# Proteins co-purifying with the MCP-HSF1-VIRF2 CRISPR activator versus unfused MCP in human HEK293T cells

Synergistic activation mediator-style CRISPR activation uses catalytically dead Cas9 and a guide RNA carrying MS2 hairpins. The hairpins recruit the MS2 coat protein (MCP) fused to transcriptional activation domains. Here MCP fused to the activation domains of human HSF1 and the viral factor VIRF2 was FLAG-tagged and purified from HEK293T cells expressing dCas9 and a CXCR4-targeting guide. Co-purifying proteins were compared with those from FLAG-tagged MCP carrying no activation domain.

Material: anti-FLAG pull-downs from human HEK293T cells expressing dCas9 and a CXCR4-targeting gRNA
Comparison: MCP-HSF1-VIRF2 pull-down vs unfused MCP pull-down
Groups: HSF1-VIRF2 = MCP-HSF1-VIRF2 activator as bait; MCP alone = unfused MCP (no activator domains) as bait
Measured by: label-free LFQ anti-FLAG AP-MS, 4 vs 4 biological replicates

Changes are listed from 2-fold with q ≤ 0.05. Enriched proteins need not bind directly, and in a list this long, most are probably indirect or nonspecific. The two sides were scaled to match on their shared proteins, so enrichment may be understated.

Of 528 proteins compared, 128 were enriched.

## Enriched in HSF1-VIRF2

| gene | protein name | fold change |
| --- | --- | --- |
| MYH9 | Myosin-9 | 49x |
| HSPA4L | Heat shock 70 kDa protein 4L | 27x |
| COPA | Coatomer subunit alpha | 25x |
| LRPPRC | Leucine-rich PPR motif-containing protein, mitochondrial | 20x |
| DYNC1H1 | Cytoplasmic dynein 1 heavy chain 1 | 16x |
| HSPH1 | Heat shock protein 105 kDa | 15x |
| NME2/NME2P1 | Nucleoside diphosphate kinase B | 12x |
| FOCAD | Focadhesin | 12x |
| SND1 | Staphylococcal nuclease domain-containing protein 1 | 11x |
| SMC3 | Structural maintenance of chromosomes protein 3 | 11x |
| SMC1A | Structural maintenance of chromosomes protein 1A | 10x |
| MTA1 | Metastasis-associated protein MTA1 | 10x |
| VDAC2 | Non-selective voltage-gated ion channel VDAC2 | 9x |
| CHD4 | Chromodomain-helicase-DNA-binding protein 4 | 8.5x |
| MTA2 | Metastasis-associated protein MTA2 | 8.2x |
| TMPO | Lamina-associated polypeptide 2, isoforms beta/gamma | 8.1x |
| SMARCA5 | SWI/SNF-related matrix-associated actin-dependent regulator of chromatin subfamily A member 5 | 7.9x |
| IMMT | MICOS complex subunit MIC60 | 6.7x |
| KLC1 | Kinesin light chain 1 | 6.7x |
| FLNB | Filamin-B | 6.4x |
| CCAR1 | Cell division cycle and apoptosis regulator protein 1 | 6.3x |
| COPB2 | Coatomer subunit beta' | 6.1x |
| PRPF6 | Pre-mRNA-processing factor 6 | 5.9x |
| DNAJA2 | DnaJ homolog subfamily A member 2 | 5.8x |
| BCLAF1 | Bcl-2-associated transcription factor 1 | 5.6x |
| AVEN | Cell death regulator Aven | 5.6x |
| EPB41L2 | Band 4.1-like protein 2 | 5.3x |
| THRAP3 | Thyroid hormone receptor-associated protein 3 | 5.2x |
| POLDIP3 | Polymerase delta-interacting protein 3 | 5.1x |
| EIF3B | Eukaryotic translation initiation factor 3 subunit B | 4.8x |
| MAGED2 | Melanoma-associated antigen D2 | 4.8x |
| RPN1 | Dolichyl-diphosphooligosaccharide--protein glycosyltransferase subunit 1 | 4.5x |
| HADHB | Trifunctional enzyme subunit beta, mitochondrial | 4.3x |
| ATAD3B | ATPase family AAA domain-containing protein 3B | 4.3x |
| SUPT16H | FACT complex subunit SPT16 | 4.1x |
| HADHA | Trifunctional enzyme subunit alpha, mitochondrial | 4.1x |
| CLTC | Clathrin heavy chain 1 | 4.1x |
| TRIM28 | Transcription intermediary factor 1-beta | 4x |
| OXSM | 3-oxoacyl-[acyl-carrier-protein] synthase, mitochondrial | 3.7x |
| PSMD1 | 26S proteasome non-ATPase regulatory subunit 1 | 3.7x |
| SF3B6 | Splicing factor 3B subunit 6 | 3.7x |
| MAP4 | Microtubule-associated protein 4 | 3.5x |
| HSPA1B/HSPA1A | Heat shock 70 kDa protein 1B | 3.4x |
| CTNNA1 | Catenin alpha-1 | 3.3x |
| MCM5 | DNA replication licensing factor MCM5 | 3.3x |
| ERH | Enhancer of rudimentary homolog | 3.3x |
| PRMT1 | Protein arginine N-methyltransferase 1 | 3.2x |
| LARS1 | Leucine--tRNA ligase, cytoplasmic | 3.2x |
| HSPA8 | Heat shock cognate 71 kDa protein | 3.2x |
| RBBP4 | Histone-binding protein RBBP4 | 3.1x |
| TAF4 | Transcription initiation factor TFIID subunit 4 | 3.1x |
| MYL12A/MYL12B/MYL9 | Myosin regulatory light chain 12A | 3.1x |
| KIF5B | Kinesin-1 heavy chain | 3.1x |
| RBBP7 | Histone-binding protein RBBP7 | 3x |
| VPS26A | Vacuolar protein sorting-associated protein 26A | 2.9x |
| TUBA1C | Tubulin alpha-1C chain | 2.9x |
| HSPA9 | Stress-70 protein, mitochondrial | 2.9x |
| FASN | Fatty acid synthase | 2.9x |
| PHB2 | Prohibitin-2 | 2.8x |
| IARS1 | Isoleucine--tRNA ligase, cytoplasmic | 2.8x |
| SUGP2 | SURP and G-patch domain-containing protein 2 | 2.6x |
| MYL6 | Myosin light polypeptide 6 | 2.6x |
| ATP5F1A | ATP synthase F(1) complex subunit alpha, mitochondrial | 2.6x |
| VPS35 | Vacuolar protein sorting-associated protein 35 | 2.5x |
| GTF2I | General transcription factor II-I | 2.5x |
| DNAJA1 | DnaJ homolog subfamily A member 1 | 2.5x |
| SLC25A5 | ADP/ATP translocase 2 | 2.4x |
| TUBB2B | Tubulin beta-2B chain | 2.3x |
| PSMC2 | 26S proteasome regulatory subunit 7 | 2.3x |
| PRPS1/PRPS2 | Ribose-phosphate pyrophosphokinase 1 | 2.3x |
| EIF3C/EIF3CL | Eukaryotic translation initiation factor 3 subunit C | 2.3x |
| ACP1 | Low molecular weight phosphotyrosine protein phosphatase | 2.3x |
| HDAC1 | Histone deacetylase 1 | 2.3x |
| PSMD3 | 26S proteasome non-ATPase regulatory subunit 3 | 2.3x |
| RBM22 | Pre-mRNA-splicing factor RBM22 | 2.2x |
| ALDH7A1 | Alpha-aminoadipic semialdehyde dehydrogenase | 2.1x |
| RFC3 | Replication factor C subunit 3 | 2.1x |
| AIFM1 | Apoptosis-inducing factor 1, mitochondrial | 2.1x |
| SSBP1 | Single-stranded DNA-binding protein, mitochondrial | 2.1x |
| NONO | Non-POU domain-containing octamer-binding protein | 2.1x |

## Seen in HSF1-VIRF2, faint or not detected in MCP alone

| gene name | name | replicates detected |
| --- | --- | --- |
| CREBBP | CREB-binding protein | 4/4 |
| TRRAP | Transformation/transcription domain-associated protein | 4/4 |
| EP300 | Histone acetyltransferase p300 | 4/4 |
| DECR1 | 2,4-dienoyl-CoA reductase [(3E)-enoyl-CoA-producing], mitochondrial | 4/4 |
| RCN2 | Reticulocalbin-2 | 4/4 |
| PDCD11 | Protein RRP5 homolog | 4/4 |
| ACAD11 | Acyl-CoA dehydrogenase family member 11 | 4/4 |
| ESYT2 | Extended synaptotagmin-2 | 4/4 |
| ERGIC1 | Endoplasmic reticulum-Golgi intermediate compartment protein 1 | 4/4 |
| IQGAP1 | Ras GTPase-activating-like protein IQGAP1 | 4/4 |
| NME1 | Nucleoside diphosphate kinase A | 4/4 |
| ALDH3A2 | Aldehyde dehydrogenase family 3 member A2 | 4/4 |
| CKAP5 | Cytoskeleton-associated protein 5 | 4/4 |
| SMARCA4 | SWI/SNF-related matrix-associated actin-dependent regulator of chromatin subfamily A member 4 | 4/4 |
| SLC25A13 | Electrogenic aspartate/glutamate antiporter SLC25A13, mitochondrial | 4/4 |
| IRS4 | Insulin receptor substrate 4 | 4/4 |
| FLII | Protein flightless-1 homolog | 4/4 |
| GFPT1 | Glutamine--fructose-6-phosphate aminotransferase [isomerizing] 1 | 4/4 |
| ARHGEF7 | Rho guanine nucleotide exchange factor 7 | 4/4 |
| GATAD2A | Transcriptional repressor p66-alpha | 4/4 |
| CAD | Multifunctional protein CAD | 4/4 |
| EDC3 | Enhancer of mRNA-decapping protein 3 | 4/4 |
| HCFC1 | Host cell factor 1 | 4/4 |
| CDC73 | Parafibromin | 4/4 |
| HABP4 | Intracellular hyaluronan-binding protein 4 | 4/4 |
| MBD3 | Methyl-CpG-binding domain protein 3 | 4/4 |
| TOP2B | DNA topoisomerase 2-beta | 4/4 |
| PFKM | ATP-dependent 6-phosphofructokinase, muscle type | 4/4 |
| KRT18 | Keratin, type I cytoskeletal 18 | 4/4 |
| GATAD2B | Transcriptional repressor p66-beta | 4/4 |
| PGAM5 | Serine/threonine-protein phosphatase PGAM5, mitochondrial | 4/4 |
| PRKACA/PRKACB | cAMP-dependent protein kinase catalytic subunit alpha | 4/4 |
| RAD50 | DNA repair protein RAD50 | 4/4 |
| MARS1 | Methionine--tRNA ligase, cytoplasmic | 4/4 |
| PSMD2 | 26S proteasome non-ATPase regulatory subunit 2 | 4/4 |
| SLC25A3 | Solute carrier family 25 member 3 | 4/4 |
| GIT1 | ARF GTPase-activating protein GIT1 | 4/4 |
| HSPBP1 | Hsp70-binding protein 1 | 4/4 |
| ATP1A1 | Sodium/potassium-transporting ATPase subunit alpha-1 | 4/4 |
| TACC2 | Transforming acidic coiled-coil-containing protein 2 | 4/4 |
| GLUD1/GLUD2 | Glutamate dehydrogenase 1, mitochondrial | 4/4 |
| VDAC3 | Non-selective voltage-gated ion channel VDAC3 | 4/4 |
| KRT8 | Keratin, type II cytoskeletal 8 | 4/4 |
| KAT2A | Histone acetyltransferase KAT2A | 4/4 |
| GNAI2 | Guanine nucleotide-binding protein G(i) subunit alpha-2 | 4/4 |
| SLC25A22/SLC25A18 | Mitochondrial glutamate carrier 1 | 4/4 |
| ERLIN2 | Erlin-2 | 4/4 |
| EIF3G | Eukaryotic translation initiation factor 3 subunit G | 4/4 |

The coactivators CREBBP and EP300 and the SAGA/TIP60 scaffold TRRAP were detected only with the activator bait. NuRD components (MTA1, MTA2, CHD4, MBD3), cohesin subunits and Hsp70-family chaperones were also enriched. Myosin-9 and several mitochondrial proteins are frequent background binders in FLAG pull-downs, and the unfused MCP control recovered fewer proteins overall, so not every enriched protein is a direct partner.